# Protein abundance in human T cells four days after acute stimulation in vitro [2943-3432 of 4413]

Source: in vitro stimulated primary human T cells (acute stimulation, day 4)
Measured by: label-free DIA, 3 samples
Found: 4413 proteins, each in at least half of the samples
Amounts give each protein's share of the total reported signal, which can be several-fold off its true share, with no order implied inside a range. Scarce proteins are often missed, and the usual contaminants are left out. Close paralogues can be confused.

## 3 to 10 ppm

| gene | name |
| --- | --- |
| AACS | Acetoacetyl-CoA synthetase |
| AAR2 | Protein AAR2 homolog |
| ABCB7 | Iron-sulfur clusters transporter ABCB7, mitochondrial |
| ABR | Active breakpoint cluster region-related protein |
| ACAP2 | Arf-GAP with coiled-coil, ANK repeat and PH domain-containing protein 2 |
| ACSS1 | Acetyl-coenzyme A synthetase 2-like, mitochondrial |
| ACYP1 | Acylphosphatase-1 |
| ADNP | Activity-dependent neuroprotector homeobox protein |
| ADO | 2-aminoethanethiol dioxygenase |
| AFG2A | ATPase family gene 2 protein homolog A |
| AHR | Aryl hydrocarbon receptor |
| AKAP13 | A-kinase anchor protein 13 |
| ALDH5A1 | Succinate-semialdehyde dehydrogenase, mitochondrial |
| ALDH6A1 | Methylmalonate-semialdehyde/malonate-semialdehyde dehydrogenase [acylating], mitochondrial |
| ANAPC1 | Anaphase-promoting complex subunit 1 |
| ANAPC4 | Anaphase-promoting complex subunit 4 |
| ANAPC5 | Anaphase-promoting complex subunit 5 |
| ANKFY1 | Rabankyrin-5 |
| ANKRD13A | Ankyrin repeat domain-containing protein 13A |
| ANKRD52 | Serine/threonine-protein phosphatase 6 regulatory ankyrin repeat subunit C |
| AP3M2 | AP-3 complex subunit mu-2 |
| AP3S1 | AP-3 complex subunit sigma-1 |
| APAF1 | Apoptotic protease-activating factor 1 |
| APOOL | MICOS complex subunit MIC27 |
| ARAF | Serine/threonine-protein kinase A-Raf |
| ARFIP1 | Arfaptin-1 |
| ARHGEF7 | Rho guanine nucleotide exchange factor 7 |
| ARRB1 | Beta-arrestin-1 |
| ASPSCR1 | Tether containing UBX domain for GLUT4 |
| ATE1 | Arginyl-tRNA--protein transferase 1 |
| ATF7IP | Activating transcription factor 7-interacting protein 1 |
| ATG5 | Autophagy protein 5 |
| ATP2B4 | Plasma membrane calcium-transporting ATPase 4 |
| ATP6V1C1 | V-type proton ATPase subunit C 1 |
| ATP6V1D | V-type proton ATPase subunit D |
| ATXN3 | Ataxin-3 |
| BACH2 | Transcription regulator protein BACH2 |
| BAG5 | BAG family molecular chaperone regulator 5 |
| BAZ1A | Bromodomain adjacent to zinc finger domain protein 1A |
| BCL2L13 | Bcl-2-like protein 13 |
| BORCS6 | BLOC-1-related complex subunit 6 |
| BPGM | Bisphosphoglycerate mutase |
| BRCC3 | Lys-63-specific deubiquitinase BRCC36 |
| BROX | BRO1 domain-containing protein BROX |
| C11orf54 | Ester hydrolase C11orf54 |
| C16orf87 | UPF0547 protein C16orf87 |
| C17orf75 | Protein Njmu-R1 |
| CACTIN | Splicing factor Cactin |
| CARHSP1 | Calcium-regulated heat-stable protein 1 |
| CBS | Cystathionine beta-synthase |
| CC2D1A | Coiled-coil and C2 domain-containing protein 1A |
| CCDC50 | Coiled-coil domain-containing protein 50 |
| CCDC59 | Thyroid transcription factor 1-associated protein 26 |
| CCM2 | Cerebral cavernous malformations 2 protein |
| CCNA2 | Cyclin-A2 |
| CCNT1 | Cyclin-T1 |
| CCZ1B | Vacuolar fusion protein CCZ1 homolog B |
| CD226 | CD226 antigen |
| CD55 | Complement decay-accelerating factor |
| CDC16 | Cell division cycle protein 16 homolog |
| CDC20 | Cell division cycle protein 20 homolog |
| CDCA8 | Borealin |
| CDK5RAP1 | Mitochondrial tRNA methylthiotransferase CDK5RAP1 |
| CENPE | Centromere-associated protein E |
| CEP55 | Centrosomal protein of 55 kDa |
| CHD1L | Chromodomain-helicase-DNA-binding protein 1-like |
| CHMP2A | Charged multivesicular body protein 2a |
| CHUK | Inhibitor of nuclear factor kappa-B kinase subunit alpha |
| CIAO2A | Cytosolic iron-sulfur assembly component 2A |
| CIT | Citron Rho-interacting kinase |
| CLCC1 | Chloride channel CLIC-like protein 1 |
| CLIC4 | Chloride intracellular channel protein 4 |
| CLIP1 | CAP-Gly domain-containing linker protein 1 |
| CLK3 | Dual specificity protein kinase CLK3 |
| CLPTM1L | Lipid scramblase CLPTM1L |
| CLTB | Clathrin light chain B |
| CNOT2 | CCR4-NOT transcription complex subunit 2 |
| CNOT3 | CCR4-NOT transcription complex subunit 3 |
| COG5 | Conserved oligomeric Golgi complex subunit 5 |
| COG8 | Conserved oligomeric Golgi complex subunit 8 |
| COMTD1 | Catechol O-methyltransferase domain-containing protein 1 |
| CPS1 | Carbamoyl-phosphate synthase [ammonia], mitochondrial |
| CSNK1A1 | Casein kinase I isoform alpha |
| CTNNA1 | Catenin alpha-1 |
| CTSZ | Cathepsin Z |
| CWC15 | Spliceosome-associated protein CWC15 homolog |
| CYBC1 | Cytochrome b-245 chaperone 1 |
| DDX27 | Probable ATP-dependent RNA helicase DDX27 |
| DDX50 | ATP-dependent RNA helicase DDX50 |
| DDX52 | Probable ATP-dependent RNA helicase DDX52 |
| DDX55 | ATP-dependent RNA helicase DDX55 |
| DENND4A | C-myc promoter-binding protein |
| DHX57 | Putative ATP-dependent RNA helicase DHX57 |
| DIAPH2 | Protein diaphanous homolog 2 |
| DIS3L2 | DIS3-like exonuclease 2 |
| DNA2 | DNA replication ATP-dependent helicase/nuclease DNA2 |
| DNAJA4 | DnaJ homolog subfamily A member 4 |
| DNAJB6 | DnaJ homolog subfamily B member 6 |
| DNAJC17 | DnaJ homolog subfamily C member 17 |
| DTX3L | E3 ubiquitin-protein ligase DTX3L |
| DUS1L | tRNA-dihydrouridine(16/17) synthase [NAD(P)(+)]-like |
| DUS2 | tRNA-dihydrouridine(20) synthase [NAD(P)+]-like |
| DUSP12 | Dual specificity protein phosphatase 12 |
| DYNLT1 | Dynein light chain Tctex-type 1 |
| EIPR1 | EARP and GARP complex-interacting protein 1 |
| ELMO2 | Engulfment and cell motility protein 2 |
| ELOA | Elongin-A |
| ELOC | Elongin-C |
| ERCC2 | General transcription and DNA repair factor IIH helicase subunit XPD |
| ERGIC2 | Endoplasmic reticulum-Golgi intermediate compartment protein 2 |
| ERMP1 | Endoplasmic reticulum metallopeptidase 1 |
| ESF1 | ESF1 homolog |
| ETS1 | Protein C-ets-1 |
| EXOSC3 | Exosome complex component RRP40 |
| FHIP2A | FHF complex subunit HOOK interacting protein 2A |
| FIBP | Acidic fibroblast growth factor intracellular-binding protein |
| FOXK1 | Forkhead box protein K1 |
| FYN | Tyrosine-protein kinase Fyn |
| GATB | Glutamyl-tRNA(Gln) amidotransferase subunit B, mitochondrial |
| GBP4 | Guanylate-binding protein 4 |
| GHDC | GH3 domain-containing protein |
| GIMAP6 | GTPase IMAP family member 6 |
| GIPC1 | PDZ domain-containing protein GIPC1 |
| GLA | Alpha-galactosidase A |
| GMDS | GDP-mannose 4,6 dehydratase |
| GNB3 | Guanine nucleotide-binding protein G(I)/G(S)/G(T) subunit beta-3 |
| GNL3L | Guanine nucleotide-binding protein-like 3-like protein |
| GNPDA2 | Glucosamine-6-phosphate deaminase 2 |
| GOLGA5 | Golgin subfamily A member 5 |
| GOLT1B | Vesicle transport protein GOT1B |
| GOPC | Golgi-associated PDZ and coiled-coil motif-containing protein |
| GORASP2 | Golgi reassembly-stacking protein 2 |
| GPAA1 | GPI-anchor transamidase component GPAA1 |
| GPALPP1 | GPALPP motifs-containing protein 1 |
| GPATCH8 | G patch domain-containing protein 8 |
| GPN1 | GPN-loop GTPase 1 |
| GRAMD1A | Protein Aster-A |
| GSPT2 | Eukaryotic peptide chain release factor GTP-binding subunit ERF3B |
| GTF2H4 | General transcription factor IIH subunit 4 |
| GTF3C2 | General transcription factor 3C polypeptide 2 |
| GTSE1 | G2 and S phase-expressed protein 1 |
| HACL1 | 2-hydroxyacyl-CoA lyase 1 |
| HAUS8 | HAUS augmin-like complex subunit 8 |
| HERC4 | Probable E3 ubiquitin-protein ligase HERC4 |
| HEXA | Beta-hexosaminidase subunit alpha |
| HLA-DPA1 | HLA class II histocompatibility antigen, DP alpha 1 chain |
| HLA-DQB1 | HLA class II histocompatibility antigen, DQ beta 1 chain |
| HMGCR | 3-hydroxy-3-methylglutaryl-coenzyme A reductase |
| HPS6 | BLOC-2 complex member HPS6 |
| HS2ST1 | Heparan sulfate 2-O-sulfotransferase 1 |
| HTT | Huntingtin |
| IFRD2 | Interferon-related developmental regulator 2 |
| IFT25 | Intraflagellar transport protein 25 homolog |
| IGSF8 | Immunoglobulin superfamily member 8 |
| IKBKB | Inhibitor of nuclear factor kappa-B kinase subunit beta |
| INTS10 | Integrator complex subunit 10 |
| INTS14 | Integrator complex subunit 14 |
| INTS7 | Integrator complex subunit 7 |
| IRAK1 | Interleukin-1 receptor-associated kinase 1 |
| IRAK4 | Interleukin-1 receptor-associated kinase 4 |
| IRF2BP1 | Interferon regulatory factor 2-binding protein 1 |
| ISYNA1 | Inositol-3-phosphate synthase 1 |
| ITM2A | Integral membrane protein 2A |
| ITPK1 | Inositol-tetrakisphosphate 1-kinase |
| ITPR3 | Inositol 1,4,5-trisphosphate-gated calcium channel ITPR3 |
| ITSN2 | Intersectin-2 |
| JUND | Transcription factor JunD |
| KATNA1 | Katanin p60 ATPase-containing subunit A1 |
| KCNAB1 | Voltage-gated potassium channel subunit beta-1 |
| KCTD5 | BTB/POZ domain-containing protein KCTD5 |
| KDM3B | Lysine-specific demethylase 3B |
| KDM4B | Lysine-specific demethylase 4B |
| KIF13B | Kinesin-like protein KIF13B |
| KIF23 | Kinesin-like protein KIF23 |
| KIF4A | Chromosome-associated kinesin KIF4A |
| KIFAP3 | Kinesin-associated protein 3 |
| KRT8 | Keratin, type II cytoskeletal 8 |
| LACTB | Serine beta-lactamase-like protein LACTB, mitochondrial |
| LCLAT1 | Lysocardiolipin acyltransferase 1 |
| LDAH | Lipid droplet-associated hydrolase |
| LEMD2 | LEM domain-containing protein 2 |
| LIMS1 | LIM and senescent cell antigen-like-containing domain protein 1 |
| LIN7C | Protein lin-7 homolog C |
| LPCAT4 | Lysophospholipid acyltransferase LPCAT4 |
| LRCH1 | Leucine-rich repeat and calponin homology domain-containing protein 1 |
| LRCH4 | Leucine-rich repeat and calponin homology domain-containing protein 4 |
| LRPAP1 | Alpha-2-macroglobulin receptor-associated protein |
| LRWD1 | Leucine-rich repeat and WD repeat-containing protein 1 |
| LSM14A | Protein LSM14 homolog A |
| LSM14B | Protein LSM14 homolog B |
| LSM2 | U6 snRNA-associated Sm-like protein LSm2 |
| LXN | Latexin |
| LYPLA1 | Acyl-protein thioesterase 1 |
| LYPLAL1 | Lysophospholipase-like protein 1 |
| LYRM4 | LYR motif-containing protein 4 |
| MACROH2A1 | Core histone macro-H2A.1 |
| MAEA | E3 ubiquitin-protein transferase MAEA |
| MAN2A1 | Alpha-mannosidase 2 |
| MAP4K2 | Mitogen-activated protein kinase kinase kinase kinase 2 |
| MAP4K4 | Mitogen-activated protein kinase kinase kinase kinase 4 |
| MARCHF5 | E3 ubiquitin-protein ligase MARCHF5 |
| MARCKS | Myristoylated alanine-rich C-kinase substrate |
| MARK3 | MAP/microtubule affinity-regulating kinase 3 |
| MAVS | Mitochondrial antiviral-signaling protein |
| MBD2 | Methyl-CpG-binding domain protein 2 |
| MED15 | Mediator of RNA polymerase II transcription subunit 15 |
| MED17 | Mediator of RNA polymerase II transcription subunit 17 |
| MED20 | Mediator of RNA polymerase II transcription subunit 20 |
| MFAP1 | Microfibrillar-associated protein 1 |
| MFSD10 | Major facilitator superfamily domain-containing protein 10 |
| MGAT1 | Alpha-1,3-mannosyl-glycoprotein 2-beta-N-acetylglucosaminyltransferase |
| MIA2 | Melanoma inhibitory activity protein 2 |
| MIA3 | Transport and Golgi organization protein 1 homolog |
| MIOS | GATOR2 complex protein MIOS |
| MLST8 | Target of rapamycin complex subunit LST8 |
| MORF4L1 | Mortality factor 4-like protein 1 |
| MPC2 | Mitochondrial pyruvate carrier 2 |
| MRGBP | MRG/MORF4L-binding protein |
| MRPL14 | Large ribosomal subunit protein uL14m |
| MRPL15 | Large ribosomal subunit protein uL15m |
| MRPL21 | Large ribosomal subunit protein bL21m |
| MRPL43 | Large ribosomal subunit protein mL43 |
| MRPS2 | Small ribosomal subunit protein uS2m |
| MTA1 | Metastasis-associated protein MTA1 |
| MTCH1 | Mitochondrial carrier homolog 1 |
| MTMR6 | Phosphatidylinositol-3,5-bisphosphate 3-phosphatase MTMR6 |
| MTPAP | Poly(A) RNA polymerase, mitochondrial |
| MTR | Methionine synthase |
| MTRR | Methionine synthase reductase |
| MTX2 | Metaxin-2 |
| MYO1D | Unconventional myosin-Id |
| NAPG | Gamma-soluble NSF attachment protein |
| NAPRT | Nicotinate phosphoribosyltransferase |
| NARS2 | Asparaginyl-tRNA synthetase |
| NCK1 | SH2/SH3 adapter protein NCK1 |
| NCOR1 | Nuclear receptor corepressor 1 |
| NDUFA11 | NADH dehydrogenase [ubiquinone] 1 alpha subcomplex subunit 11 |
| NDUFA2 | NADH dehydrogenase [ubiquinone] 1 alpha subcomplex subunit 2 |
| NDUFAF4 | NADH dehydrogenase [ubiquinone] 1 alpha subcomplex assembly factor 4 |
| NDUFB5 | NADH dehydrogenase [ubiquinone] 1 beta subcomplex subunit 5, mitochondrial |
| NDUFB6 | NADH dehydrogenase [ubiquinone] 1 beta subcomplex subunit 6 |
| NDUFV2 | NADH dehydrogenase [ubiquinone] flavoprotein 2, mitochondrial |
| NEDD1 | Protein NEDD1 |
| NEMF | Ribosome quality control complex subunit NEMF |
| NFKBIB | NF-kappa-B inhibitor beta |
| NGLY1 | Peptide-N(4)-(N-acetyl-beta-glucosaminyl)asparagine amidase |
| NIP7 | 60S ribosome subunit biogenesis protein NIP7 homolog |
| NME7 | Nucleoside diphosphate kinase homolog 7 |
| NMRAL1 | NmrA-like family domain-containing protein 1 |
| NOA1 | Nitric oxide-associated protein 1 |
| NOC4L | Nucleolar complex protein 4 homolog |
| NOMO2 | BOS complex subunit NOMO2 |
| NPC1 | NPC intracellular cholesterol transporter 1 |
| NQO1 | NAD(P)H dehydrogenase [quinone] 1 |
| NSL1 | Kinetochore-associated protein NSL1 homolog |
| NSMCE4A | Non-structural maintenance of chromosomes element 4 homolog A |
| NSUN6 | tRNA (cytosine(72)-C(5))-methyltransferase NSUN6 |
| NT5C2 | Cytosolic purine 5'-nucleotidase |
| NT5DC3 | 5'-nucleotidase domain-containing protein 3 |
| NUCB2 | Nucleobindin-2 |
| NUCKS1 | Nuclear ubiquitous casein and cyclin-dependent kinase substrate 1 |
| OASL | 2'-5'-oligoadenylate synthase-like protein |
| ORC3 | Origin recognition complex subunit 3 |
| ORC6 | Origin recognition complex subunit 6 |
| OSBPL11 | Oxysterol-binding protein-related protein 11 |
| PAAF1 | Proteasomal ATPase-associated factor 1 |
| PACS1 | Phosphofurin acidic cluster sorting protein 1 |
| PAK1 | Serine/threonine-protein kinase PAK 1 |
| PANK2 | Pantothenate kinase 2, mitochondrial |
| PARN | Poly(A)-specific ribonuclease PARN |
| PARP10 | Protein mono-ADP-ribosyltransferase PARP10 |
| PARP4 | Protein mono-ADP-ribosyltransferase PARP4 |
| PARVB | Beta-parvin |
| PBXIP1 | Pre-B-cell leukemia transcription factor-interacting protein 1 |
| PCMT1 | Protein-L-isoaspartate(D-aspartate) O-methyltransferase |
| PDCD11 | Protein RRP5 homolog |
| PDCD2L | Programmed cell death protein 2-like |
| PDE6D | Retinal rod rhodopsin-sensitive cGMP 3',5'-cyclic phosphodiesterase subunit delta |
| PDIA5 | Protein disulfide-isomerase A5 |
| PDLIM2 | PDZ and LIM domain protein 2 |
| PFDN6 | Prefoldin subunit 6 |
| PIK3C3 | Phosphatidylinositol 3-kinase catalytic subunit type 3 |
| PIP4K2C | Phosphatidylinositol 5-phosphate 4-kinase type-2 gamma |
| PIP5K1A | Phosphatidylinositol 4-phosphate 5-kinase type-1 alpha |
| PKMYT1 | Membrane-associated tyrosine- and threonine-specific cdc2-inhibitory kinase |
| PLCB2 | 1-phosphatidylinositol 4,5-bisphosphate phosphodiesterase beta-2 |
| PLEKHF1 | Pleckstrin homology domain-containing family F member 1 |
| PMS2 | Mismatch repair endonuclease PMS2 |
| POLB | DNA polymerase beta |
| POLG | DNA polymerase subunit gamma-1 |
| POLR3E | DNA-directed RNA polymerase III subunit RPC5 |
| POP7 | Ribonuclease P protein subunit p20 |
| PPIL2 | RING-type E3 ubiquitin-protein ligase PPIL2 |
| PPM1A | Protein phosphatase 1A |
| PPP1R10 | Serine/threonine-protein phosphatase 1 regulatory subunit 10 |
| PPP1R21 | Protein phosphatase 1 regulatory subunit 21 |
| PPP1R8 | Nuclear inhibitor of protein phosphatase 1 |
| PPP1R9B | Neurabin-2 |
| PPP2R5C | Serine/threonine-protein phosphatase 2A 56 kDa regulatory subunit gamma isoform |
| PPP3CA | Protein phosphatase 3 catalytic subunit alpha |
| PPP3CB | Serine/threonine-protein phosphatase 2B catalytic subunit beta isoform |
| PPP4R1 | Serine/threonine-protein phosphatase 4 regulatory subunit 1 |
| PPP6R2 | Serine/threonine-protein phosphatase 6 regulatory subunit 2 |
| PPWD1 | Peptidylprolyl isomerase domain and WD repeat-containing protein 1 |
| PRCP | Lysosomal Pro-X carboxypeptidase |
| PRKACB | cAMP-dependent protein kinase catalytic subunit beta |
| PRKAG1 | 5'-AMP-activated protein kinase subunit gamma-1 |
| PRKCD | Protein kinase C delta type |
| PRP4K | Serine/threonine-protein kinase PRP4 homolog |
| PRPF38B | Pre-mRNA-splicing factor 38B |
| PRRC2B | Protein PRRC2B |
| PRXL2A | Peroxiredoxin-like 2A |
| PSMG3 | Proteasome assembly chaperone 3 |
| PTGR3 | Prostaglandin reductase 3 |
| PTP4A2 | Protein tyrosine phosphatase type IVA 2 |
| PTPN2 | Tyrosine-protein phosphatase non-receptor type 2 |
| PTPRA | Receptor-type tyrosine-protein phosphatase alpha |
| PTPRJ | Receptor-type tyrosine-protein phosphatase eta |
| PUM2 | Pumilio homolog 2 |
| PURB | Transcriptional regulator protein Pur-beta |
| PWP2 | Periodic tryptophan protein 2 homolog |
| QPCTL | Glutaminyl-peptide cyclotransferase-like protein |
| QRICH1 | Transcriptional regulator QRICH1 |
| RAB29 | Ras-related protein Rab-7L1 |
| RAD23B | UV excision repair protein RAD23 homolog B |
| RAF1 | RAF proto-oncogene serine/threonine-protein kinase |
| RALB | Ras-related protein Ral-B |
| RAP2C | Ras-related protein Rap-2c |
| RAPGEF6 | Rap guanine nucleotide exchange factor 6 |
| RASGRP1 | RAS guanyl-releasing protein 1 |
| RBBP5 | Retinoblastoma-binding protein 5 |
| RBM22 | Pre-mRNA-splicing factor RBM22 |
| RBM28 | RNA-binding protein 28 |
| RCN1 | Reticulocalbin-1 |
| RCOR1 | REST corepressor 1 |
| RDH13 | Retinol dehydrogenase 13 |
| RDH14 | Retinol dehydrogenase 14 |
| REPS1 | RalBP1-associated Eps domain-containing protein 1 |
| RGPD3 | RanBP2-like and GRIP domain-containing protein 3 |
| RHEB | GTP-binding protein Rheb |
| RMND1 | Required for meiotic nuclear division protein 1 homolog |
| RNF126 | E3 ubiquitin-protein ligase RNF126 |
| RNF149 | E3 ubiquitin-protein ligase RNF149 |
| RNF214 | RING finger protein 214 |
| RNF34 | E3 ubiquitin-protein ligase RNF34 |
| ROCK2 | Rho-associated protein kinase 2 |
| RPS19BP1 | Active regulator of SIRT1 |
| RPS27L | Ribosomal protein eS27-like |
| RPS4Y1 | Small ribosomal subunit protein eS4, Y isoform 1 |
| RPS6KA1 | Ribosomal protein S6 kinase alpha-1 |
| RPS6KA4 | Ribosomal protein S6 kinase alpha-4 |
| RPS6KA5 | Ribosomal protein S6 kinase alpha-5 |
| RPS6KB1 | Ribosomal protein S6 kinase beta-1 |
| RRAGB | Ras-related GTP-binding protein B |
| RRP8 | Ribosomal RNA-processing protein 8 |
| S100A11 | Protein S100-A11 |
| SAFB2 | Scaffold attachment factor B2 |
| SARM1 | NAD(+) hydrolase SARM1 |
| SCAF1 | Splicing factor, arginine/serine-rich 19 |
| SCAF4 | SR-related and CTD-associated factor 4 |
| SCCPDH | Saccharopine dehydrogenase-like oxidoreductase |
| SCPEP1 | Retinoid-inducible serine carboxypeptidase |
| SCRIB | Protein scribble homolog |
| SCYL2 | SCY1-like protein 2 |
| SDF4 | 45 kDa calcium-binding protein |
| SEC11C | Signal peptidase complex catalytic subunit SEC11C |
| SEC24B | Protein transport protein Sec24B |
| SEL1L | Protein sel-1 homolog 1 |
| SENP3 | Sentrin-specific protease 3 |
| SEPHS1 | Selenide, water dikinase 1 |
| SERPINB8 | Serpin B8 |
| SETD1A | Histone-lysine N-methyltransferase SETD1A |
| SFXN4 | Sideroflexin-4 |
| SHCBP1 | SHC SH2 domain-binding protein 1 |
| SHOC2 | Leucine-rich repeat protein SHOC-2 |
| SHPK | Sedoheptulokinase |
| SIRT1 | NAD-dependent protein deacetylase sirtuin-1 |
| SIRT5 | NAD-dependent protein deacylase sirtuin-5, mitochondrial |
| SLAIN2 | SLAIN motif-containing protein 2 |
| SLC25A15 | Mitochondrial ornithine transporter 1 |
| SLC25A19 | Mitochondrial thiamine pyrophosphate carrier |
| SLC38A1 | Sodium-coupled neutral amino acid symporter 1 |
| SLC4A7 | Sodium bicarbonate cotransporter 3 |
| SLFN5 | Schlafen family member 5 |
| SLX9 | Ribosome biogenesis protein SLX9 homolog |
| SMAD3 | Mothers against decapentaplegic homolog 3 |
| SMARCAD1 | SWI/SNF-related matrix-associated actin-dependent regulator of chromatin subfamily A containing DEAD/H box 1 |
| SMARCD2 | SWI/SNF-related matrix-associated actin-dependent regulator of chromatin subfamily D member 2 |
| SNAP23 | Synaptosomal-associated protein 23 |
| SNRNP27 | U4/U6.U5 small nuclear ribonucleoprotein 27 kDa protein |
| SNTB1 | Beta-1-syntrophin |
| SNX4 | Sorting nexin-4 |
| SP100 | Nuclear autoantigen Sp-100 |
| SPART | Spartin |
| SPG21 | Maspardin |
| SRGAP2 | SLIT-ROBO Rho GTPase-activating protein 2 |
| SRPK2 | SRSF protein kinase 2 |
| STAG2 | Cohesin subunit SA-2 |
| STAT5A | Signal transducer and activator of transcription 5A |
| STAU2 | Double-stranded RNA-binding protein Staufen homolog 2 |
| STRIP1 | Striatin-interacting protein 1 |
| STRN3 | Striatin-3 |
| STX4 | Syntaxin-4 |
| STXBP1 | Syntaxin-binding protein 1 |
| SUGP1 | SURP and G-patch domain-containing protein 1 |
| SUPT4H1 | Transcription elongation factor SPT4 |
| SWAP70 | Switch-associated protein 70 |
| TBC1D10A | TBC1 domain family member 10A |
| TBC1D10B | TBC1 domain family member 10B |
| TBC1D13 | TBC1 domain family member 13 |
| TBC1D2B | TBC1 domain family member 2B |
| TBC1D9B | TBC1 domain family member 9B |
| TCF25 | Ribosome quality control complex subunit TCF25 |
| TGS1 | Trimethylguanosine synthase |
| THADA | tRNA (32-2'-O)-methyltransferase regulator THADA |
| THEMIS2 | Protein THEMIS2 |
| THOC6 | THO complex subunit 6 |
| TIMELESS | Protein timeless homolog |
| TJP2 | Tight junction protein 2 |
| TLN2 | Talin-2 |
| TMED8 | Protein TMED8 |
| TMEM106B | Transmembrane protein 106B |
| TMEM11 | Transmembrane protein 11, mitochondrial |
| TMEM126A | Transmembrane protein 126A |
| TMUB1 | Transmembrane and ubiquitin-like domain-containing protein 1 |
| TNFRSF8 | Tumor necrosis factor receptor superfamily member 8 |
| TNFSF14 | Tumor necrosis factor ligand superfamily member 14 |
| TOP2A | DNA topoisomerase 2-alpha |
| TOP3A | DNA topoisomerase 3-alpha |
| TOR1AIP2 | Torsin-1A-interacting protein 2 |
| TOX4 | TOX high mobility group box family member 4 |
| TPMT | Thiopurine S-methyltransferase |
| TPP1 | Tripeptidyl-peptidase 1 |
| TPRKB | EKC/KEOPS complex subunit TPRKB |
| TRA2A | Transformer-2 protein homolog alpha |
| TRAM1 | Translocating chain-associated membrane protein 1 |
| TRAPPC1 | Trafficking protein particle complex subunit 1 |
| TREX1 | Three-prime repair exonuclease 1 |
| TRIM56 | E3 ubiquitin-protein ligase TRIM56 |
| TRMT5 | tRNA (guanine(37)-N(1))-methyltransferase |
| TRMT61A | tRNA (adenine(58)-N(1))-methyltransferase catalytic subunit TRMT61A |
| TSC22D4 | TSC22 domain family protein 4 |
| TTC39C | Tetratricopeptide repeat protein 39C |
| TUBB2A | Tubulin beta-2A chain |
| TUBB4A | Tubulin beta-4A chain |
| TUBE1 | Tubulin epsilon chain |
| TUT1 | Speckle targeted PIP5K1A-regulated poly(A) polymerase |
| UBASH3A | Ubiquitin-associated and SH3 domain-containing protein A |
| UBE2L5 | Ubiquitin-conjugating enzyme E2 L5 |
| UBE2V2 | Ubiquitin-conjugating enzyme E2 variant 2 |
| UBFD1 | Ubiquitin domain-containing protein UBFD1 |
| UBQLN2 | Ubiquilin-2 |
| UBXN4 | UBX domain-containing protein 4 |
| UBXN7 | UBX domain-containing protein 7 |
| USP13 | Ubiquitin carboxyl-terminal hydrolase 13 |
| USP8 | Ubiquitin carboxyl-terminal hydrolase 8 |
| UTP20 | Small subunit processome component 20 homolog |
| UTP3 | Something about silencing protein 10 |
| UTP6 | U3 small nucleolar RNA-associated protein 6 homolog |
| VAMP7 | Vesicle-associated membrane protein 7 |
| VAPB | Vesicle-associated membrane protein-associated protein B/C |
| VPS13A | Intermembrane lipid transfer protein VPS13A |
| VPS16 | Vacuolar protein sorting-associated protein 16 homolog |
| VPS18 | Vacuolar protein sorting-associated protein 18 homolog |
| VPS33B | Vacuolar protein sorting-associated protein 33B |
| VPS36 | Vacuolar protein-sorting-associated protein 36 |
| VPS50 | Syndetin |
| VPS51 | Vacuolar protein sorting-associated protein 51 homolog |
| VTI1A | Vesicle transport through interaction with t-SNAREs homolog 1A |
| VTI1B | Vesicle transport through interaction with t-SNAREs homolog 1B |
| WAC | WW domain-containing adapter protein with coiled-coil |
| WBP4 | WW domain-binding protein 4 |
| WDR3 | WD repeat-containing protein 3 |
| WDR54 | WD repeat-containing protein 54 |
| WDR55 | WD repeat-containing protein 55 |
| WDR74 | WD repeat-containing protein 74 |
| WDR91 | WD repeat-containing protein 91 |
| WNK2 | Serine/threonine-protein kinase WNK2 |
| WRNIP1 | ATPase WRNIP1 |
| XRCC4 | DNA repair protein XRCC4 |
| YLPM1 | YLP motif-containing protein 1 |
| YPEL5 | Protein yippee-like 5 |
| YTHDC2 | 3'-5' RNA helicase YTHDC2 |
| YTHDF3 | YTH domain-containing family protein 3 |
| ZC3H8 | Zinc finger CCCH domain-containing protein 8 |
| ZFAND1 | AN1-type zinc finger protein 1 |
| ZNF24 | Zinc finger protein 24 |
| ZNF593 | Zinc finger protein 593 |
| ZNHIT2 | Zinc finger HIT domain-containing protein 2 |
| ZWINT | Outer kinetochore KNL1 complex subunit ZWINT |